== ADH4 – All-trans-retinol dehydrogenase [NAD(+)] ADH4 in Homo sapiens ==

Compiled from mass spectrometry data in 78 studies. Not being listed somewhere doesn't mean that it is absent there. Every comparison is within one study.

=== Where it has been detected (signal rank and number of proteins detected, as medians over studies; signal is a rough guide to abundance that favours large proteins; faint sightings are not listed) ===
  primary hepatocytes: rank 7 of 4900 (3 studies, 6 to 7)
  liver: rank 13 of 4700 (21 studies, middle half 7 to 23)
  hepatocytes: rank 12 of 3500 (7 studies, 3 to 14)
  hepatocyte spheroids: rank 17 of 3200 (3 studies, 15 to 42)
  bile: rank 42 of 2000 (2 studies, 41 to 42)
  metastatic pancreatic ductal adenocarcinoma tumor: rank 78 of 7000 (1 study)
  liver spheroids: rank 160 of 3700 (2 studies)
  liver perfusate: rank 35 of 170 (1 study)
  liver metastasis: rank 320 of 7000 (1 study)
  thrombus: rank 240 of 2300 (1 study)
  jejunal enterocytes: rank 550 of 6200 (1 study)
  blood: rank 310 of 950 (1 study)
  small intestine epithelium: rank 310 of 890 (1 study)
  jejunal mucosa: rank 980 of 6400 (1 study)
  choroid plexus organoids: rank 980 of 6300 (1 study)
  HepaRG cells: rank 680 of 2200 (3 studies, 660 to 780)
  surgical drain fluid: rank 620 of 1700 (1 study)
  thoracic aorta: rank 1300 of 6800 (1 study)
  C3A cells: rank 960 of 3400 (1 study)
  HepAD38 cells: rank 1300 of 4400 (1 study)
  duodenum: rank 750 of 1500 (1 study)
  visceral adipose tissue: rank 950 of 2000 (2 studies, 890 to 1000)
  bile duct: rank 1500 of 4600 (1 study)
  intestine: rank 1100 of 2200 (1 study)
  HepG2 cells: rank 2100 of 7400 (14 studies, middle half 1600 to 3200)
  myocardium: rank 2200 of 6000 (1 study)
  VL-17A cells: rank 2300 of 6100 (1 study)
  HFFF-TERT fibroblasts (Homo sapiens with human cytomegalovirus): rank 3400 of 5800 (1 study)
  cerebral cortex: rank 3700 of 5600 (1 study)

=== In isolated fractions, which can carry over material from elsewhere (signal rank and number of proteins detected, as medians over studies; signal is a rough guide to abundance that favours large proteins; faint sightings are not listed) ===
  liver, RIPA-insoluble fraction: rank 2 of 1600 (1 study)
  liver, S9 fraction: rank 6 of 850 (1 study)
  primary hepatocytes, culture medium: rank 8 of 870 (1 study)
  liver, RIPA-soluble fraction: rank 15 of 2200 (1 study)
  liver, low-speed pellet: rank 25 of 3600 (1 study)
  liver, microsomes: rank 42 of 3800 (1 study)
  HepaRG cells, culture medium: rank 75 of 260 (1 study)
  liver, mitochondria: rank 120 of 480 (1 study)
  blood plasma, depleted of abundant proteins: rank 580 of 2600 (2 studies, 280 to 890)

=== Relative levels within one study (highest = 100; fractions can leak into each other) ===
  hepatocytes 100, Kupffer cells 3, hepatic stellate cells 1
  HepG2 cells 100, PLC/PRF/5 cells 80, HuH-1 cells 59, HLF cells 19, down to Hep3B cells 4
  HepG2 cells 100, GAMG cells 1, RKO cells 1, HEK293 cells 1, down to Jurkat cells 1
  HepG2 cells 100, PLC/PRF/5 cells 79, HuH-1 cells 59, HLF cells 19, down to Hep3B cells 4

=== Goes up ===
  rosiglitazone vs solvent control [adipocytes differentiated in culture from stromal vascular fraction cells of human subcutaneous adipose tissue]: 1.8x (n=7)
  JMJD5 (KDM8) knockout vs wild type [human HepG2 cells]: 1.9x (n=3)
  basal-out suspension culture vs Matrigel culture, both in differentiation medium for 6 days [human jejunal enteroids derived from adult stem cells]: 180x (n=4)
  hepatocellular carcinoma vs intrahepatic cholangiocarcinoma on normal liver [fresh-frozen tumour tissue from patients with liver or bile duct cancers]: 6x (n=6)

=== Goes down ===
  3D culture vs 2D culture [human C3A hepatocellular carcinoma cells]: 9x (n=3)
  10 µM tebufenpyrad (24 h) vs DMSO solvent control [culture medium of differentiated human HepaRG cells]: 3.2x (n=3)
  middle-dose deoxynivalenol vs DMSO vehicle [differentiated human HepaRG hepatocyte-like cells]: 3x (n=4)
  high-dose deoxynivalenol vs DMSO vehicle [differentiated human HepaRG hepatocyte-like cells]: 14x (n=4)
  two weeks vs one week in culture, untreated [3D spheroids of primary human hepatocytes]: 1.8x (n=3)
  serum-free substitute vs fetal bovine serum at seeding, 1 week culture [3D spheroids of primary human hepatocytes]: 1.6x (n=4)
  JMJD5 knockout vs wild type [human HepG2 cells]: 1.5x (n=3)
  PRMT6 knockout vs none, both in JMJD5 knockout cells [human HepG2 cells]: 1.6x (n=3)
  hepatocellular carcinoma tumor vs adjacent non-tumor tissue [liver tissue from patients with hepatocellular carcinoma]: 9.8x (n=124)
  hepatocellular carcinoma tumor vs matched adjacent non-tumor tissue [liver tissue of hepatocellular carcinoma patients]: 15x (n=8)
  lymphocyte-rich hepatocellular carcinoma vs adjacent normal tissue [formalin-fixed paraffin-embedded liver tissue from patients with hepatocellular carcinoma]: 3.2x (n=13)
  hepatocellular carcinoma tumor vs adjacent non-tumorous liver [immune cell-depleted cell pellets (tumor, hepatocyte and stromal cells) from liver tissue of patients with hepatocellular carcinoma]: 5.9x (n=29)
  severe alcohol-related hepatitis vs healthy liver [RIPA-soluble protein fraction of human liver tissue]: 32x (n=11)
  alcohol-related cirrhosis vs healthy liver [RIPA-soluble protein fraction of human liver tissue]: 8.1x (n=11)
  severe alcohol-related hepatitis vs alcohol-related cirrhosis [RIPA-soluble protein fraction of human liver tissue]: 3.5x (n=12)
  severe alcohol-related hepatitis vs healthy liver [RIPA-insoluble protein fraction of human liver tissue]: 23x (n=11)
  severe alcohol-related hepatitis vs alcohol-related cirrhosis [RIPA-insoluble protein fraction of human liver tissue]: 3.6x (n=11)
  10 µM TBBPS vs DMSO (4 days) [in vitro differentiated human SGBS adipocytes]: 2x (n=4)
  rosiglitazone vs DMSO (8 days) [in vitro differentiated human SGBS adipocytes]: 4.1x (n=3)
  10 µM TBBPA vs DMSO (8 days) [in vitro differentiated human SGBS adipocytes]: 4.3x (n=4)
  10 µM TBBPS vs DMSO (8 days) [in vitro differentiated human SGBS adipocytes]: 2.3x (n=4)
  10 µM TCBPA vs DMSO (8 days) [in vitro differentiated human SGBS adipocytes]: 3.2x (n=4)
  reconditioning with whole blood vs decellularized [tissue-engineered human veins]: 2x (n=15)

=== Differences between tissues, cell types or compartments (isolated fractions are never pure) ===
  hepatic stellate cells vs hepatocytes [Homo sapiens]: 12000x lower (n=3)
  HepG2 cells vs PH5CH hepatocytes [Homo sapiens]: quantified only in HepG2 (n=3)
  liver sinusoidal endothelial cells vs hepatocytes [Homo sapiens]: quantified only in Hepatocytes (n=3)